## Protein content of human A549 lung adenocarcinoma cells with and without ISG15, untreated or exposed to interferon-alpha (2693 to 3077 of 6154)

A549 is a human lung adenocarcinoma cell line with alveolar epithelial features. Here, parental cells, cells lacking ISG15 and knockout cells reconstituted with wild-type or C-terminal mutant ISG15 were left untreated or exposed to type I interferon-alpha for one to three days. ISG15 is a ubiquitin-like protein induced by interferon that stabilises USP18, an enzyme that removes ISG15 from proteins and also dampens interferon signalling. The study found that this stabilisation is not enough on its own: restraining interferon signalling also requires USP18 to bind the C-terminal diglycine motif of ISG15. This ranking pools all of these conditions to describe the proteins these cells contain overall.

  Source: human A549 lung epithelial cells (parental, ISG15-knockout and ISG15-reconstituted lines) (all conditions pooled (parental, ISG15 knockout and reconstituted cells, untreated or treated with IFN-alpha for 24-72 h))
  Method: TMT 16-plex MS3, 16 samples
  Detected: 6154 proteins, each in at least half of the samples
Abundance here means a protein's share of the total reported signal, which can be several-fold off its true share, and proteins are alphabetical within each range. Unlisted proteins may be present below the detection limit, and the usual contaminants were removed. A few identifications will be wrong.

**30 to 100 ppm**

| gene name | name |
| --- | --- |
| ACSF3 | Malonate--CoA ligase ACSF3, mitochondrial |
| ACSM3 | Acyl-coenzyme A synthetase ACSM3, mitochondrial |
| ADGRE5 | Adhesion G protein-coupled receptor E5 |
| ADGRG6 | Adhesion G-protein coupled receptor G6 |
| ADPGK | ADP-dependent glucokinase |
| AGO3 | Protein argonaute-3 |
| AKR7A2 | Aflatoxin B1 aldehyde reductase member 2 |
| AMPD2 | AMP deaminase 2 |
| ANP32E | Acidic leucine-rich nuclear phosphoprotein 32 family member E |
| ANXA13 | Annexin A13 |
| APTX | Aprataxin |
| ARF4 | ADP-ribosylation factor 4 |
| ARFGAP2 | ADP-ribosylation factor GTPase-activating protein 2 |
| ARFIP2 | Arfaptin-2 |
| ARHGEF10 | Rho guanine nucleotide exchange factor 10 |
| ARHGEF12 | Rho guanine nucleotide exchange factor 12 |
| ARHGEF2 | Rho guanine nucleotide exchange factor 2 |
| ARHGEF28 | Rho guanine nucleotide exchange factor 28 |
| ARIH1 | E3 ubiquitin-protein ligase ARIH1 |
| ARL1 | ADP-ribosylation factor-like protein 1 |
| ARL2 | ADP-ribosylation factor-like protein 2 |
| ARL6IP4 | ADP-ribosylation factor-like protein 6-interacting protein 4 |
| ARMC10 | Armadillo repeat-containing protein 10 |
| ARMC8 | Armadillo repeat-containing protein 8 |
| ARMCX3 | Armadillo repeat-containing X-linked protein 3 |
| ATE1 | Arginyl-tRNA--protein transferase 1 |
| ATG7 | Ubiquitin-like modifier-activating enzyme ATG7 |
| ATL2 | Atlastin-2 |
| ATP11C | Phospholipid-transporting ATPase IG |
| ATP2B4 | Plasma membrane calcium-transporting ATPase 4 |
| ATP5IF1 | ATPase inhibitor, mitochondrial |
| B2M | Beta-2-microglobulin |
| BABAM1 | BRISC and BRCA1-A complex member 1 |
| BAG5 | BAG family molecular chaperone regulator 5 |
| BAG6 | Large proline-rich protein BAG6 |
| BBX | HMG box transcription factor BBX |
| BCAM | Basal cell adhesion molecule |
| BCL9L | B-cell CLL/lymphoma 9-like protein |
| BICD2 | Protein bicaudal D homolog 2 |
| BLM | RecQ-like DNA helicase BLM |
| BOLA2 | BolA-like protein 2 |
| BPNT2 | Golgi-resident adenosine 3',5'-bisphosphate 3'-phosphatase |
| BTAF1 | TATA-binding protein-associated factor 172 |
| BUD31 | Protein BUD31 homolog |
| C3 | Complement C3 |
| CAB39 | Calcium-binding protein 39 |
| CADM1 | Cell adhesion molecule 1 |
| CAMSAP1 | Calmodulin-regulated spectrin-associated protein 1 |
| CAMSAP2 | Calmodulin-regulated spectrin-associated protein 2 |
| CARM1 | Histone-arginine methyltransferase CARM1 |
| CCDC43 | Coiled-coil domain-containing protein 43 |
| CCDC51 | Mitochondrial potassium channel |
| CCZ1B | Vacuolar fusion protein CCZ1 homolog B |
| CDC16 | Cell division cycle protein 16 homolog |
| CDH2 | Cadherin-2 |
| CDK13 | Cyclin-dependent kinase 13 |
| CDK9 | Cyclin-dependent kinase 9 |
| CDS2 | Phosphatidate cytidylyltransferase 2 |
| CEP131 | Centrosomal protein of 131 kDa |
| CHAF1B | Chromatin assembly factor 1 subunit B |
| CHD8 | Chromodomain-helicase-DNA-binding protein 8 |
| CHMP6 | Charged multivesicular body protein 6 |
| CISD3 | CDGSH iron-sulfur domain-containing protein 3, mitochondrial |
| CLCN7 | H(+)/Cl(-) exchange transporter 7 |
| CNPY3 | Protein canopy homolog 3 |
| COA3 | Cytochrome c oxidase assembly factor 3 homolog, mitochondrial |
| COA6 | Cytochrome c oxidase assembly factor 6 homolog |
| COG1 | Conserved oligomeric Golgi complex subunit 1 |
| COIL | Coilin |
| CORO7 | Coronin-7 |
| CPNE1 | Copine-1 |
| CPNE8 | Copine-8 |
| CPPED1 | Serine/threonine-protein phosphatase CPPED1 |
| CSTF2 | Cleavage stimulation factor subunit 2 |
| CTBP1 | C-terminal-binding protein 1 |
| CTDP1 | RNA polymerase II subunit A C-terminal domain phosphatase |
| CTSL | Procathepsin L |
| CWC15 | Spliceosome-associated protein CWC15 homolog |
| CYB5A | Cytochrome b5 |
| CYB5R1 | NADH-cytochrome b5 reductase 1 |
| CYB5R3 | NADH-cytochrome b5 reductase 3 |
| CYP51A1 | Lanosterol 14-alpha demethylase |
| DAG1 | Dystroglycan 1 |
| DAPK3 | Death-associated protein kinase 3 |
| DCTD | Deoxycytidylate deaminase |
| DCTN4 | Dynactin subunit 4 |
| DDX20 | Probable ATP-dependent RNA helicase DDX20 |
| DDX55 | ATP-dependent RNA helicase DDX55 |
| DHCR24 | Delta(24)-sterol reductase |
| DHX38 | Pre-mRNA-splicing factor ATP-dependent RNA helicase PRP16 |
| DMTN | Dematin |
| DNAJB4 | DnaJ homolog subfamily B member 4 |
| DNMBP | Dynamin-binding protein |
| DYNLRB1 | Dynein light chain roadblock-type 1 |
| EED | Polycomb protein EED |
| EEFSEC | Selenocysteine-specific elongation factor |
| EHD3 | EH domain-containing protein 3 |
| EIF2D | Eukaryotic translation initiation factor 2D |
| EMG1 | Ribosomal RNA small subunit methyltransferase NEP1 |
| EML1 | Echinoderm microtubule-associated protein-like 1 |
| EML2 | Echinoderm microtubule-associated protein-like 2 |
| ERGIC1 | Endoplasmic reticulum-Golgi intermediate compartment protein 1 |
| ERLEC1 | Endoplasmic reticulum lectin 1 |
| ESCO2 | N-acetyltransferase ESCO2 |
| EXOC3 | Exocyst complex component 3 |
| EXOSC1 | Exosome complex component CSL4 |
| EXOSC3 | Exosome complex component RRP40 |
| EXOSC5 | Exosome complex component RRP46 |
| EXOSC6 | Exosome complex component MTR3 |
| FADS1 | Acyl-CoA (8-3)-desaturase |
| FAHD2B | Oxaloacetate tautomerase FAHD2B, mitochondrial |
| FAM76B | Protein FAM76B |
| FASTKD5 | FAST kinase domain-containing protein 5, mitochondrial |
| FBXO22 | F-box only protein 22 |
| FDFT1 | Squalene synthase |
| FMR1 | Fragile X messenger ribonucleoprotein 1 |
| FNBP1L | Formin-binding protein 1-like |
| FNDC3B | Fibronectin type III domain-containing protein 3B |
| FTL | Ferritin light chain |
| GABPA | GA-binding protein alpha chain |
| GALE | UDP-glucose 4-epimerase |
| GALM | Galactose mutarotase |
| GATAD2B | Transcriptional repressor p66-beta |
| GDAP1 | Ganglioside-induced differentiation-associated protein 1 |
| GFPT2 | Glutamine--fructose-6-phosphate aminotransferase [isomerizing] 2 |
| GGCT | Gamma-glutamylcyclotransferase |
| GMFB | Glia maturation factor beta |
| GNB1 | Guanine nucleotide-binding protein G(I)/G(S)/G(T) subunit beta-1 |
| GNE | Bifunctional UDP-N-acetylglucosamine 2-epimerase/N-acetylmannosamine kinase |
| GPRC5A | Retinoic acid-induced protein 3 |
| GPX8 | Probable glutathione peroxidase 8 |
| GRAMD1A | Protein Aster-A |
| GTF3C5 | General transcription factor 3C polypeptide 5 |
| GYG1 | Glycogenin-1 |
| GYS1 | Glycogen [starch] synthase, muscle |
| H2AZ1 | Histone H2A.Z |
| H6PD | GDH/6PGL endoplasmic bifunctional protein |
| HABP4 | Intracellular hyaluronan-binding protein 4 |
| HACL1 | 2-hydroxyacyl-CoA lyase 1 |
| HAUS6 | HAUS augmin-like complex subunit 6 |
| HDHD5 | Haloacid dehalogenase-like hydrolase domain-containing 5 |
| HMGN3 | High mobility group nucleosome-binding domain-containing protein 3 |
| HPS3 | BLOC-2 complex member HPS3 |
| HS1BP3 | HCLS1-binding protein 3 |
| IDH3G | Isocitrate dehydrogenase [NAD] subunit gamma, mitochondrial |
| IDI1 | Isopentenyl-diphosphate Delta-isomerase 1 |
| IFT74 | Intraflagellar transport protein 74 homolog |
| IGBP1 | Immunoglobulin-binding protein 1 |
| IGF1R | Insulin-like growth factor 1 receptor |
| IKBKG | NF-kappa-B essential modulator |
| IMP4 | U3 small nucleolar ribonucleoprotein protein IMP4 |
| INPPL1 | Phosphatidylinositol 3,4,5-trisphosphate 5-phosphatase 2 |
| INTS9 | Integrator complex subunit 9 |
| IPO4 | Importin-4 |
| ITPR1 | Inositol 1,4,5-trisphosphate-gated calcium channel ITPR1 |
| ITPRIP | Inositol 1,4,5-trisphosphate receptor-interacting protein |
| IVD | Isovaleryl-CoA dehydrogenase, mitochondrial |
| KDM2A | Lysine-specific demethylase 2A |
| KIAA0319L | Dyslexia-associated protein KIAA0319-like protein |
| KIF16B | Kinesin-like protein KIF16B |
| KIF1B | Kinesin-like protein KIF1B |
| KIF21A | Kinesin-like protein KIF21A |
| KIF22 | Kinesin-like protein KIF22 |
| KIF2C | Kinesin-like protein KIF2C |
| KIFBP | KIF-binding protein |
| LAMP2 | Lysosome-associated membrane glycoprotein 2 |
| LAMTOR2 | Ragulator complex protein LAMTOR2 |
| LEMD2 | LEM domain-containing protein 2 |
| LLGL1 | Lethal(2) giant larvae protein homolog 1 |
| LNPK | Endoplasmic reticulum junction formation protein lunapark |
| LRRC8D | Volume-regulated anion channel subunit LRRC8D |
| LRRFIP2 | Leucine-rich repeat flightless-interacting protein 2 |
| LSG1 | Large subunit GTPase 1 homolog |
| LSM14A | Protein LSM14 homolog A |
| LSM6 | U6 snRNA-associated Sm-like protein LSm6 |
| LYPLA1 | Acyl-protein thioesterase 1 |
| MAP2 | Microtubule-associated protein 2 |
| MAPK1 | Mitogen-activated protein kinase 1 |
| MASTL | Serine/threonine-protein kinase greatwall |
| MBP | Myelin basic protein |
| MEAK7 | MTOR-associated protein MEAK7 |
| MED14 | Mediator of RNA polymerase II transcription subunit 14 |
| MED29 | Mediator of RNA polymerase II transcription subunit 29 |
| MEPCE | 7SK snRNA methylphosphate capping enzyme |
| METTL13 | eEF1A lysine and N-terminal methyltransferase |
| METTL3 | N(6)-adenosine-methyltransferase catalytic subunit METTL3 |
| MFAP1 | Microfibrillar-associated protein 1 |
| MFN2 | Mitofusin-2 |
| MGME1 | Mitochondrial genome maintenance exonuclease 1 |
| MIB1 | E3 ubiquitin-protein ligase MIB1 |
| MICAL2 | [F-actin]-monooxygenase MICAL2 |
| MINPP1 | Multiple inositol polyphosphate phosphatase 1 |
| MLKL | Mixed lineage kinase domain-like protein |
| MMAB | Corrinoid adenosyltransferase MMAB |
| MMGT1 | ER membrane protein complex subunit 5 |
| MOSPD2 | Motile sperm domain-containing protein 2 |
| MOV10 | Helicase MOV-10 |
| MRC2 | C-type mannose receptor 2 |
| MRPL14 | Large ribosomal subunit protein uL14m |
| MRPL21 | Large ribosomal subunit protein bL21m |
| MRPL22 | Large ribosomal subunit protein uL22m |
| MRPL41 | Large ribosomal subunit protein mL41 |
| MRPS18B | Small ribosomal subunit protein mS40 |
| MRPS2 | Small ribosomal subunit protein uS2m |
| MYCBP | c-Myc-binding protein |
| MYG1 | MYG1 exonuclease |
| NADK2 | NAD kinase 2, mitochondrial |
| NAE1 | NEDD8-activating enzyme E1 regulatory subunit |
| NAGK | N-acetyl-D-glucosamine kinase |
| NAPG | Gamma-soluble NSF attachment protein |
| NCBP1 | Nuclear cap-binding protein subunit 1 |
| NCBP3 | Nuclear cap-binding protein subunit 3 |
| NCK1 | SH2/SH3 adapter protein NCK1 |
| NCOA4 | Nuclear receptor coactivator 4 |
| NCOA5 | Nuclear receptor coactivator 5 |
| NCOR1 | Nuclear receptor corepressor 1 |
| NDUFA12 | NADH dehydrogenase [ubiquinone] 1 alpha subcomplex subunit 12 |
| NDUFA8 | NADH dehydrogenase [ubiquinone] 1 alpha subcomplex subunit 8 |
| NDUFB3 | NADH dehydrogenase [ubiquinone] 1 beta subcomplex subunit 3 |
| NDUFB8 | NADH dehydrogenase [ubiquinone] 1 beta subcomplex subunit 8, mitochondrial |
| NEBL | Nebulette |
| NEDD1 | Protein NEDD1 |
| NEDD4 | E3 ubiquitin-protein ligase NEDD4 |
| NELFCD | Negative elongation factor C/D |
| NFX1 | Transcriptional repressor NF-X1 |
| NIP7 | 60S ribosome subunit biogenesis protein NIP7 homolog |
| NIPSNAP1 | Protein NipSnap homolog 1 |
| NOB1 | RNA-binding protein NOB1 |
| NOP16 | Nucleolar protein 16 |
| NOP53 | Ribosome biogenesis protein NOP53 |
| NRDE2 | Nuclear exosome regulator NRDE2 |
| NSL1 | Kinetochore-associated protein NSL1 homolog |
| NSMCE3 | Non-structural maintenance of chromosomes element 3 homolog |
| NTPCR | Cancer-related nucleoside-triphosphatase |
| NUMB | Protein numb homolog |
| NUP188 | Nucleoporin NUP188 |
| ORC5 | Origin recognition complex subunit 5 |
| P4HA2 | Prolyl 4-hydroxylase subunit alpha-2 |
| PAPPA | Pappalysin-1 |
| PARG | Poly(ADP-ribose) glycohydrolase |
| PCCB | Propionyl-CoA carboxylase beta chain, mitochondrial |
| PCLAF | PCNA-associated factor |
| PEX1 | Peroxisomal ATPase PEX1 |
| PGLS | 6-phosphogluconolactonase |
| PHLDA1 | Pleckstrin homology-like domain family A member 1 |
| PIGS | GPI-anchor transamidase component PIGS |
| PIGT | GPI-anchor transamidase component PIGT |
| PIK3R4 | Phosphoinositide 3-kinase regulatory subunit 4 |
| PLCH1 | 1-phosphatidylinositol 4,5-bisphosphate phosphodiesterase eta-1 |
| PLPBP | Pyridoxal phosphate homeostasis protein |
| POGLUT2 | Protein O-glucosyltransferase 2 |
| POLG | DNA polymerase subunit gamma-1 |
| POLR2E | DNA-directed RNA polymerases I, II, and III subunit RPABC1 |
| POLR3A | DNA-directed RNA polymerase III subunit RPC1 |
| PON3 | Serum paraoxonase/lactonase 3 |
| PPFIBP2 | Liprin-beta-2 |
| PPIL2 | RING-type E3 ubiquitin-protein ligase PPIL2 |
| PPP1R21 | Protein phosphatase 1 regulatory subunit 21 |
| PPP3CA | Protein phosphatase 3 catalytic subunit alpha |
| PPP3R1 | Calcineurin subunit B type 1 |
| PPWD1 | Peptidylprolyl isomerase domain and WD repeat-containing protein 1 |
| PREPL | Prolyl endopeptidase-like |
| PRKACB | cAMP-dependent protein kinase catalytic subunit beta |
| PRKD2 | Serine/threonine-protein kinase D2 |
| PRPSAP2 | Phosphoribosyl pyrophosphate synthase-associated protein 2 |
| PSMD10 | 26S proteasome non-ATPase regulatory subunit 10 |
| PTCD1 | Pentatricopeptide repeat-containing protein 1, mitochondrial |
| PTGES | Prostaglandin E synthase |
| RAB9A | Ras-related protein Rab-9A |
| RABL6 | Rab-like protein 6 |
| RAP1GDS1 | Rap1 GTPase-GDP dissociation stimulator 1 |
| RASA2 | Ras GTPase-activating protein 2 |
| RAVER1 | Ribonucleoprotein PTB-binding 1 |
| RBM42 | RNA-binding protein 42 |
| RCOR3 | REST corepressor 3 |
| RFTN1 | Raftlin |
| RHOT2 | Mitochondrial Rho GTPase 2 |
| RICTOR | Rapamycin-insensitive companion of mTOR |
| RNF214 | RING finger protein 214 |
| ROCK1 | Rho-associated protein kinase 1 |
| RPLP1 | Large ribosomal subunit protein P1 |
| RPP30 | Ribonuclease P protein subunit p30 |
| RPTOR | Regulatory-associated protein of mTOR |
| RPUSD4 | Pseudouridylate synthase RPUSD4, mitochondrial |
| RRAS | Ras-related protein R-Ras |
| RRP15 | RRP15-like protein |
| RSU1 | Ras suppressor protein 1 |
| RTF2 | Replication termination factor 2 |
| RUFY1 | RUN and FYVE domain-containing protein 1 |
| RUSF1 | RUS family member 1 |
| SAP30BP | SAP30-binding protein |
| SAR1A | Small COPII coat GTPase SAR1A |
| SCAMP1 | Secretory carrier-associated membrane protein 1 |
| SCCPDH | Saccharopine dehydrogenase-like oxidoreductase |
| SDC1 | Syndecan-1 |
| SDF2 | Stromal cell-derived factor 2 |
| SEC22B | Vesicle-trafficking protein SEC22b |
| SERF2 | Small EDRK-rich factor 2 |
| SERPINE1 | Plasminogen activator inhibitor 1 |
| SFSWAP | Splicing factor, suppressor of white-apricot homolog |
| SH3BP4 | SH3 domain-binding protein 4 |
| SH3GLB1 | Endophilin-B1 |
| SLC16A1 | Monocarboxylate transporter 1 |
| SLC2A1 | Solute carrier family 2, facilitated glucose transporter member 1 |
| SLC30A1 | Proton-coupled zinc antiporter SLC30A1 |
| SLC38A10 | Solute carrier family 38 member 10 |
| SLC4A1AP | Kanadaptin |
| SMAD2 | Mothers against decapentaplegic homolog 2 |
| SMARCA4 | SWI/SNF-related matrix-associated actin-dependent regulator of chromatin subfamily A member 4 |
| SMARCAD1 | SWI/SNF-related matrix-associated actin-dependent regulator of chromatin subfamily A containing DEAD/H box 1 |
| SNAP23 | Synaptosomal-associated protein 23 |
| SNRPC | U1 small nuclear ribonucleoprotein C |
| SNRPE | Small nuclear ribonucleoprotein E |
| SOAT1 | Sterol O-acyltransferase 1 |
| SP1 | Transcription factor Sp1 |
| SPAG7 | Sperm-associated antigen 7 |
| SQLE | Squalene monooxygenase |
| SRPK1 | SRSF protein kinase 1 |
| STAM2 | Signal transducing adapter molecule 2 |
| STX3 | Syntaxin-3 |
| STXBP1 | Syntaxin-binding protein 1 |
| SUGP1 | SURP and G-patch domain-containing protein 1 |
| SUGT1 | Protein SGT1 homolog |
| SULT1A3 | Sulfotransferase 1A3 |
| SUMF2 | Inactive C-alpha-formylglycine-generating enzyme 2 |
| SYPL1 | Synaptophysin-like protein 1 |
| TASOR | Protein TASOR |
| TAX1BP3 | Tax1-binding protein 3 |
| TBC1D2 | TBC1 domain family member 2A |
| TBC1D23 | TBC1 domain family member 23 |
| TBC1D4 | TBC1 domain family member 4 |
| TCF20 | Transcription factor 20 |
| TEX264 | Testis-expressed protein 264 |
| TFB2M | Dimethyladenosine transferase 2, mitochondrial |
| TGFBR2 | TGF-beta receptor type-2 |
| THSD7A | Thrombospondin type-1 domain-containing protein 7A |
| TIMM9 | Mitochondrial import inner membrane translocase subunit Tim9 |
| TIMMDC1 | Complex I assembly factor TIMMDC1, mitochondrial |
| TIPRL | TIP41-like protein |
| TJP2 | Tight junction protein 2 |
| TKFC | Triokinase/FMN cyclase |
| TLE3 | Transducin-like enhancer protein 3 |
| TMA7 | Translation machinery-associated protein 7 |
| TMEM109 | Voltage-gated monoatomic cation channel TMEM109 |
| TMEM87A | Transmembrane protein 87A |
| TOMM20 | Mitochondrial import receptor subunit TOM20 homolog |
| TPMT | Thiopurine S-methyltransferase |
| TRIM24 | Transcription intermediary factor 1-alpha |
| TRIM4 | E3 ubiquitin-protein ligase TRIM4 |
| TRIOBP | TRIO and F-actin-binding protein |
| TRIP10 | Cdc42-interacting protein 4 |
| TRUB2 | Pseudouridylate synthase TRUB2, mitochondrial |
| TSPO | Translocator protein |
| TUBA1C | Tubulin alpha-1C chain |
| TWF2 | Twinfilin-2 |
| TXLNG | Gamma-taxilin |
| TXNRD2 | Thioredoxin reductase 2, mitochondrial |
| UBA3 | NEDD8-activating enzyme E1 catalytic subunit |
| UBE3A | Ubiquitin-protein ligase E3A |
| UBFD1 | Ubiquitin domain-containing protein UBFD1 |
| UBLCP1 | Ubiquitin-like domain-containing CTD phosphatase 1 |
| UBXN1 | UBX domain-containing protein 1 |
| UFM1 | Ubiquitin-fold modifier 1 |
| UFSP2 | Ufm1-specific protease 2 |
| UQCRQ | Cytochrome b-c1 complex subunit 8 |
| USP11 | Ubiquitin carboxyl-terminal hydrolase 11 |
| USP24 | Ubiquitin carboxyl-terminal hydrolase 24 |
| UTP11 | Probable U3 small nucleolar RNA-associated protein 11 |
| VAMP7 | Vesicle-associated membrane protein 7 |
| VCPIP1 | Deubiquitinating protein VCPIP1 |
| VPS16 | Vacuolar protein sorting-associated protein 16 homolog |
| VPS18 | Vacuolar protein sorting-associated protein 18 homolog |
| VPS39 | Vam6/Vps39-like protein |
| VPS45 | Vacuolar protein sorting-associated protein 45 |
| WDR18 | WD repeat-containing protein 18 |
| WDR26 | WD repeat-containing protein 26 |
| WDR48 | WD repeat-containing protein 48 |
| WDR55 | WD repeat-containing protein 55 |
| XPC | DNA repair protein complementing XP-C cells |
| YARS2 | Tyrosine--tRNA ligase, mitochondrial |
| YBEY | Endoribonuclease YbeY |
| ZMYM2 | Zinc finger MYM-type protein 2 |
| ZNF800 | Zinc finger protein 800 |
| ZNHIT6 | Box C/D snoRNA protein 1 |
| ZZEF1 | Zinc finger ZZ-type and EF-hand domain-containing protein 1 |